== Homo sapiens Asparagine synthetase [glutamine-hydrolyzing] (ASNS) [P08243] (entries 1 to 265 of 1063) ==

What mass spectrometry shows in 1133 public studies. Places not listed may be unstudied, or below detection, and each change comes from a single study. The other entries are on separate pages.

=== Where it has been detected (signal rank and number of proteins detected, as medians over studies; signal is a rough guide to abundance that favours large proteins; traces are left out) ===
  H441 cells | no. 61 of 7600 (3 studies, 37 to 440)
  HEK293T cells (Homo sapiens with Severe acute respiratory syndrome coronavirus 2) | no. 94 of 5200 (1 study)
  OCI-Ly1 cells | no. 160 of 7900 (1 study)
  Ramos cells | no. 120 of 4500 (5 studies, 54 to 430)
  urothelial cells (Homo sapiens with BK polyomavirus) | no. 190 of 7500 (1 study)
  urothelial cells | no. 200 of 7500 (1 study)
  SW1463 cells | no. 220 of 8600 (1 study)
  fibroblasts (Homo sapiens with human cytomegalovirus) | no. 200 of 6600 (1 study)
  colon cancer cells | no. 200 of 6100 (1 study)
  SNU-C5 cells (Homo sapiens with Escherichia coli) | no. 250 of 9100 (1 study)
  giant cell tumor of bone cells | no. 230 of 7000 (1 study)
  SNU-C5 cells | no. 260 of 8000 (1 study)
  iPSC-derived midbrain progenitor cells | no. 250 of 6700 (1 study)
  SCaBER cells | no. 230 of 5400 (1 study)
  KMS-34 cells | no. 220 of 4700 (1 study)
  HMEC-1 cells | no. 200 of 3300 (1 study)
  RC-K8 cells | no. 300 of 7800 (1 study)
  K562 cells | no. 270 of 5900 (24 studies, middle half 180 to 380)
  HMy2.C1R cells | no. 320 of 7700 (1 study)
  SeAx cells | no. 210 of 3500 (1 study)
  HEK293 Flp-In cells | no. 340 of 8400 (1 study)
  naive pluripotent stem cells | no. 240 of 4300 (1 study)
  H1299 cells | no. 330 of 7300 (3 studies, 100 to 1200)
  LNCaP cells | no. 290 of 5000 (8 studies, middle half 180 to 410)
  CaOV3 cells | no. 300 of 5000 (1 study)
  SW480 cells | no. 340 of 6500 (9 studies, middle half 270 to 740)
  iPSC-derived endothelial cells | no. 350 of 6700 (1 study)
  KM12L4a cells | no. 320 of 5600 (1 study)
  NCI-H929 cells | no. 400 of 8500 (1 study)
  OV81.2 cells | no. 360 of 7200 (1 study)
  MDA-MB-231-LM2 cells | no. 320 of 5600 (1 study)
  A549 cells (Homo sapiens with Simian adenovirus Y25 with Severe acute respiratory syndrome coronavirus 2) | no. 350 of 6400 (1 study)
  colorectal cancer organoids | no. 340 of 6200 (3 studies, 310 to 1500)
  Flp-In 293 cells | no. 380 of 7700 (1 study)
  DKFZ-BT40 cells | no. 330 of 5600 (1 study)
  cultured cancer cells | no. 410 of 8300 (1 study)
  T-REx-293 cells | no. 380 of 7100 (2 studies, 350 to 420)
  low-grade serous ovarian cancer cells | no. 270 of 3400 (1 study)
  OE19 cells | no. 270 of 3200 (1 study)
  NCI-H660 cells | no. 470 of 9500 (1 study)
  pancreatic stellate cells | no. 310 of 4200 (1 study)
  SiHa cells (Homo sapiens with Human papillomavirus type 16) | no. 310 of 3900 (1 study)
  H4 neuroglioma cells | no. 290 of 3500 (1 study)
  bone marrow stromal stem cells | no. 300 of 3700 (1 study)
  LN-229 cells | no. 270 of 2900 (1 study)
  RPMI-8226 cells | no. 400 of 6200 (2 studies, 300 to 490)
  patient-derived tumoroids | no. 410 of 6600 (1 study)
  DU145 cells | no. 400 of 6200 (2 studies, 320 to 490)
  MKN cells | no. 240 of 2200 (1 study)
  MCF7-TR cells | no. 290 of 3100 (1 study)
  LNCaP AI cells | no. 430 of 6700 (1 study)
  SW1990 cells | no. 440 of 7000 (1 study)
  mesangial cells | no. 440 of 6800 (1 study)
  SUIT-2.028 cells | no. 220 of 1700 (1 study)
  aortic smooth muscle cells | no. 400 of 5300 (1 study)
  SaOS-2 cells | no. 410 of 5400 (2 studies, 270 to 540)
  H4 cells | no. 400 of 5100 (1 study)
  HFFF-TERT fibroblasts | no. 470 of 6900 (2 studies, 430 to 500)
  kidney tubular epithelial cells | no. 540 of 9200 (1 study)
  NIH:OVCAR-3 cells | no. 400 of 4900 (1 study)
  NCH82 cells | no. 290 of 2600 (1 study)
  HFFF-TERT fibroblasts (Homo sapiens with Vaccinia virus) | no. 490 of 6900 (2 studies, 400 to 570)
  UM-UC-3 cells | no. 380 of 4100 (2 studies, 280 to 470)
  HCT116 cells | no. 420 of 4900 (33 studies, middle half 280 to 710)
  Hs 578T cells | no. 450 of 5600 (2 studies, 200 to 690)
  A2780 cells | no. 470 of 6100 (4 studies, 220 to 780)
  choroid plexus organoids | no. 470 of 6300 (1 study)
  MDA-MB-468 cells | no. 450 of 5600 (5 studies, 310 to 710)
  HEK293T cells | no. 430 of 4900 (49 studies, middle half 290 to 640)
  Huh7 cells (Homo sapiens with SARS coronavirus) | no. 490 of 6500 (1 study)
  HT-1080 cells | no. 430 of 5000 (5 studies, 18 to 2700)
  ACH-3P cells | no. 320 of 2600 (1 study)
  HAP1 cells | no. 520 of 7000 (12 studies, middle half 470 to 680)
  1321N1 cells | no. 650 of 11000 (1 study)
  induced pluripotent stem cells | no. 530 of 7000 (20 studies, middle half 380 to 680)
  HUVEC-CS cells | no. 490 of 5900 (1 study)
  A375R cells | no. 480 of 5600 (1 study)
  LM2 cells | no. 550 of 7400 (1 study)
  AML cells | no. 520 of 6200 (2 studies, 370 to 660)
  iPSC-derived cardiomyocyte differentiation culture | no. 440 of 4400 (1 study)
  HFFF2 cells | no. 550 of 6700 (1 study)
  GSC456 glioblastoma stem cells | no. 560 of 7000 (1 study)
  osteosarcoma cells | no. 570 of 7100 (1 study)
  T2 cells | no. 460 of 4700 (1 study)
  SK-HEP-1 cells | no. 420 of 3600 (1 study)
  U2OS cells | no. 490 of 5000 (19 studies, middle half 310 to 550)
  cytotrophoblast progenitor cells | no. 380 of 2900 (1 study)
  COR-L24 cells | no. 650 of 8500 (1 study)
  22Rv1 cells | no. 500 of 5100 (9 studies, middle half 470 to 770)
  OVSAHO cells | no. 500 of 5000 (1 study)
  Hep3B2.1-7 cells | no. 580 of 6600 (1 study)
  BT40 cells | no. 480 of 4600 (1 study)
  293T cells | no. 520 of 5400 (2 studies, 310 to 740)
  U-87 MG cells | no. 520 of 5200 (4 studies, 400 to 930)
  KM12SM cells | no. 590 of 6700 (1 study)
  stem cell-derived cerebral organoids | no. 540 of 5600 (1 study)
  HFFF2 cells (Homo sapiens with Human betaherpesvirus 5) | no. 600 of 6800 (1 study)
  QBI-293 cells | no. 610 of 7000 (1 study)
  HFFF-TERT fibroblasts (Homo sapiens with human cytomegalovirus) | no. 560 of 5800 (1 study)
  trophectoderm-like cells | no. 680 of 8600 (1 study)
  renal proximal tubular epithelial cells (Homo sapiens with BK polyomavirus) | no. 650 of 7500 (1 study)
  OPM-2 cells | no. 670 of 8100 (1 study)
  LUHMES cells | no. 520 of 4700 (2 studies, 510 to 520)
  PSN1 cells | no. 710 of 8900 (1 study)
  NCI-H1650 cells | no. 440 of 3300 (1 study)
  ChiPS4 cells | no. 470 of 3900 (1 study)
  HEK293 cells | no. 580 of 5500 (52 studies, middle half 330 to 890)
  limbal epithelial stem cells | no. 510 of 4100 (1 study)
  Ishikawa cells | no. 580 of 5400 (2 studies, 290 to 880)
  KM12C cells | no. 660 of 6800 (1 study)
  renal proximal tubular epithelial cells | no. 700 of 7500 (1 study)
  differentiated neural progenitor cells | no. 620 of 5900 (1 study)
  cancer cell lines | no. 680 of 6900 (2 studies, 570 to 780)
  GAMG cells | no. 690 of 7000 (2 studies, 440 to 930)
  D283 Med cells | no. 810 of 9600 (1 study)
  U1 cells (Homo sapiens with Human immunodeficiency virus 1) | no. 670 of 6400 (1 study)
  MEG-01 cells | no. 720 of 7400 (1 study)
  Expi293F cells | no. 490 of 3400 (1 study)
  hepatocyte-like cells | no. 480 of 3300 (1 study)
  RKO cells | no. 610 of 5200 (9 studies, middle half 250 to 800)
  293T cells (Homo sapiens with Severe acute respiratory syndrome coronavirus 2) | no. 740 of 7600 (1 study)
  Panc-1 cells | no. 640 of 5600 (8 studies, middle half 510 to 870)
  iPS cells | no. 490 of 3400 (5 studies, 290 to 760)
  brain endothelial cells | no. 790 of 8500 (1 study)
  low-grade serous ovarian carcinoma cell lines | no. 640 of 5500 (1 study)
  SUIT-2 cells | no. 420 of 2300 (2 studies, 300 to 530)
  iPSC-derived myoblasts | no. 660 of 5700 (1 study)
  A549-hACE2 cells (Homo sapiens with Severe acute respiratory syndrome coronavirus 2) | no. 710 of 6700 (1 study)
  RERF-LC-KJ cells | no. 500 of 3300 (1 study)
  DLD-1 cells | no. 540 of 3800 (9 studies, middle half 520 to 600)
  Patu-T cells | no. 460 of 2800 (1 study)
  lymphoma cell lines | no. 840 of 9100 (1 study)
  embryonic stem cells | no. 740 of 7100 (6 studies, 250 to 1400)
  H1688 cells | no. 420 of 2200 (1 study)
  NCI-H1568 cells | no. 760 of 7200 (1 study)
  prostate cancer cells | no. 750 of 7100 (3 studies, 490 to 2500)
  JeKo-1 cells | no. 670 of 5500 (1 study)
  LP-1 cells | no. 820 of 8100 (1 study)
  aortic endothelial cells | no. 840 of 8600 (1 study)
  A431/CCKBR cells | no. 540 of 3500 (1 study)
  H460 cells | no. 630 of 4800 (2 studies, 310 to 950)
  A549 cells (Homo sapiens with Influenza B virus) | no. 670 of 5300 (1 study)
  SH-SY5Y cells | no. 780 of 7100 (16 studies, middle half 600 to 1200)
  iPSC-derived astrocytes (Homo sapiens with JC polyomavirus) | no. 800 of 7600 (1 study)
  Flp-In T-REx 293 cells | no. 850 of 8300 (1 study)
  neuroblastoma cells | no. 480 of 2700 (2 studies, 380 to 590)
  LS180 cells | no. 970 of 11000 (1 study)
  MIA PaCa-2 cells | no. 670 of 5100 (13 studies, middle half 560 to 950)
  A375 cells | no. 710 of 5800 (15 studies, middle half 400 to 790)
  AC16 cells | no. 770 of 6500 (2 studies, 600 to 940)
  MM.1S cells | no. 720 of 5600 (8 studies, middle half 470 to 1100)
  mammary epithelial and breast cancer cell lines | no. 630 of 4300 (1 study)
  OSU-CLL cells | no. 280 of 840 (1 study)
  SW620 cells | no. 690 of 5000 (6 studies, 160 to 860)
  IMR-32 cells | no. 550 of 3200 (1 study)
  SW48 cells | no. 570 of 3400 (1 study)
  HFFF-TERT fibroblasts (Homo sapiens with Human betaherpesvirus 5) | no. 820 of 7000 (2 studies, 480 to 1200)
  cultured adipocytes | no. 760 of 6000 (1 study)
  bladder cancer cell lines | no. 690 of 4900 (1 study)
  BJ-5ta cells | no. 790 of 6400 (1 study)
  MCF7 and T47D cells | no. 860 of 7400 (1 study)
  MEL202 R625G-DEG cells | no. 890 of 7900 (1 study)
  ERα-CALUX cells | no. 690 of 4700 (1 study)
  OMM2.5 cells | no. 590 of 3400 (1 study)
  U-937 cells | no. 810 of 6400 (3 studies, 570 to 3800)
  HLE-B3 cells | no. 690 of 4600 (1 study)
  iPSC-derived dopaminergic neurons | no. 960 of 8800 (1 study)
  T47D cells | no. 680 of 4300 (8 studies, middle half 600 to 1100)
  bone marrow mesenchymal stromal cells | no. 720 of 4800 (2 studies, 500 to 940)
  BLM cells | no. 920 of 7700 (1 study)
  A431 cells | no. 820 of 6200 (4 studies, 280 to 1000)
  meibomian gland carcinoma cells | no. 640 of 3800 (1 study)
  ovarian clear cell carcinoma cells | no. 820 of 6100 (1 study)
  A549-hACE2 cells | no. 860 of 6700 (1 study)
  1BR3-hTERT cells | no. 900 of 7400 (1 study)
  olfactory neuroepithelial cells | no. 570 of 2900 (1 study)
  LN-18 cells | no. 500 of 2300 (1 study)
  CHP-212 cells | no. 460 of 1900 (1 study)
  A-498 cells | no. 780 of 5300 (2 studies, 740 to 810)
  UMRC-2 cells | no. 520 of 2400 (1 study)
  A549-ACE2 cells (Homo sapiens with Severe acute respiratory syndrome coronavirus 2) | no. 800 of 5700 (3 studies, 290 to 1300)
  NT2-D1 cells | no. 750 of 4800 (1 study)
  HT-29 cells | no. 920 of 7100 (6 studies, 350 to 2300)
  NCI-H2030 cells | no. 820 of 5600 (2 studies, 470 to 1200)
  N/TERT keratinocytes | no. 750 of 4700 (1 study)
  A549-ACE2 cells | no. 830 of 5700 (3 studies, 280 to 1200)
  92-1 cells | no. 600 of 2900 (1 study)
  SK-MEL-147 cells | no. 990 of 8000 (1 study)
  Huh1 cells | no. 860 of 5900 (2 studies, 620 to 1100)
  dental pulp stem cells | no. 740 of 4400 (1 study)
  RD cells | no. 1000 of 7700 (2 studies, 960 to 1100)
  OCI-AML3 cells | no. 760 of 4300 (3 studies, 340 to 3000)
  intrahepatic cholangiocarcinoma cell lines | no. 590 of 2700 (1 study)
  bone marrow stromal cells | no. 610 of 2800 (2 studies, 560 to 660)
  NCI-H23 cells | no. 860 of 5400 (2 studies, 610 to 1100)
  DKFZ-BT66 cells | no. 890 of 5700 (1 study)
  MFM223 and MDA-MB-231 cells | no. 980 of 6900 (1 study)
  HPDE cells | no. 600 of 2500 (1 study)
  MKL-1 cells (Homo sapiens with Merkel cell polyomavirus) | no. 740 of 3900 (1 study)
  exocrine pancreas | no. 910 of 5800 (2 studies, 750 to 1100)
  fibroblasts (Homo sapiens with Human betaherpesvirus 5) | no. 990 of 6900 (1 study)
  OVCAR-3 cells | no. 1000 of 7300 (3 studies, 490 to 1800)
  gastric cancer cell lines | no. 1000 of 7500 (1 study)
  MelJuSo cells | no. 850 of 5000 (2 studies, 840 to 870)
  fibroblasts | no. 910 of 5700 (6 studies, 610 to 3100)
  NALM-6 cells | no. 1100 of 8100 (1 study)
  mesenchymal stem cells | no. 840 of 4800 (4 studies, 160 to 1400)
  imBMEP-A cells | no. 720 of 3500 (1 study)
  HCCLM3 cells | no. 930 of 5800 (1 study)
  SW480 and SW620 cells | no. 740 of 3700 (1 study)
  WM239A cells | no. 1000 of 7200 (1 study)
  coronary artery smooth muscle cells | no. 760 of 3800 (1 study)
  embryoid bodies | no. 1000 of 7200 (1 study)
  Ewing sarcoma cells | no. 1100 of 7300 (1 study)
  BT-474 cells | no. 950 of 5800 (4 studies, 200 to 1200)
  pluripotent stem cells | no. 930 of 5600 (1 study)
  Caki-1 cells | no. 660 of 2800 (2 studies, 260 to 1000)
  MDA-MB-231 cells | no. 840 of 4600 (36 studies, middle half 460 to 1200)
  pancreatic cancer cells | no. 990 of 6300 (3 studies, 570 to 1000)
  MRC-5 cells (Homo sapiens with Simian adenovirus Y25 with Severe acute respiratory syndrome coronavirus 2) | no. 960 of 5900 (1 study)
  SNU-423 cells | no. 1000 of 6600 (1 study)
  Huh7 cells | no. 1100 of 7000 (12 studies, middle half 740 to 1500)
  tumor pericytes | no. 940 of 5600 (1 study)
  trophoblast stem cells | no. 910 of 5200 (2 studies, 790 to 1000)
  Huh7 cells (Homo sapiens with Severe acute respiratory syndrome coronavirus 2) | no. 970 of 5900 (2 studies, 650 to 1300)
  fibroblasts (Homo sapiens with Murine respirovirus) | no. 1100 of 7300 (1 study)
  placenta barrier model | no. 1100 of 7000 (1 study)
  KCNR cells | no. 1200 of 8700 (1 study)
  NT2 cells | no. 1000 of 6100 (2 studies, 710 to 1300)
  AsPC-1 cells | no. 810 of 4000 (3 studies, 490 to 2300)
  cervical squamous cell carcinoma cells | no. 1000 of 6300 (1 study)
  MRC-5 cells | no. 760 of 3500 (3 studies, 570 to 1200)
  TEX cells | no. 1100 of 6800 (1 study)
  hematopoietic stem cells | no. 760 of 3500 (1 study)
  NCI-H1975 cells | no. 960 of 5500 (2 studies, 440 to 1500)
  A549 cells (Homo sapiens with Influenza A virus) | no. 1100 of 7100 (4 studies, 490 to 1700)
  liver endothelial cells | no. 1200 of 8400 (1 study)
  HEK293A cells | no. 860 of 4400 (1 study)
  Panc 10.05 cells | no. 960 of 5500 (1 study)
  C1R cells | no. 620 of 2200 (1 study)
  induced neurons | no. 1000 of 5900 (5 studies, 850 to 2000)
  A549 cells | no. 1000 of 6300 (28 studies, middle half 540 to 1300)
  hESC-derived organoids | no. 1100 of 7200 (1 study)
  RD cells (Homo sapiens with Enterovirus A71) | no. 670 of 2600 (1 study)
  SUM159PT cells | no. 990 of 5600 (5 studies, 280 to 1800)
  osteoblasts | no. 1100 of 7100 (1 study)
  BE(2)-C cells | no. 980 of 5400 (2 studies, 880 to 1100)
  Jurkat cells | no. 1100 of 6500 (15 studies, middle half 820 to 1500)
  melanoma cells | no. 1200 of 7400 (1 study)
  neural progenitor cells | no. 1000 of 5700 (5 studies, 370 to 1900)
  WM-266-4 cells | no. 670 of 2500 (1 study)
  EA.hy926 cells | no. 1200 of 7900 (2 studies, 850 to 1600)
  PC-3 cells | no. 1000 of 5800 (10 studies, middle half 440 to 1500)
  iPSC-derived cardiac cells | no. 1100 of 6800 (1 study)
  bone marrow mesenchymal progenitor cells | no. 810 of 3500 (1 study)
  glioma stem cells | no. 1200 of 7000 (3 studies, 1000 to 1500)
  SNU-387 cells | no. 1100 of 6300 (2 studies, 390 to 1800)
  pancreatic duct-like organoids | no. 1000 of 5200 (2 studies, 710 to 1300)
  MAST109 cells | no. 1300 of 8700 (1 study)
  keratinocytes | no. 900 of 4100 (6 studies, 580 to 2800)
  OE33 cells | no. 950 of 4600 (2 studies, 940 to 960)
  MDA-MB-415 cells | no. 890 of 4000 (1 study)
  Caco-2 cells | no. 940 of 4500 (5 studies, 520 to 1500)
  HPNE cells | no. 1000 of 4900 (1 study)
  cardiac fibroblasts | no. 890 of 3900 (1 study)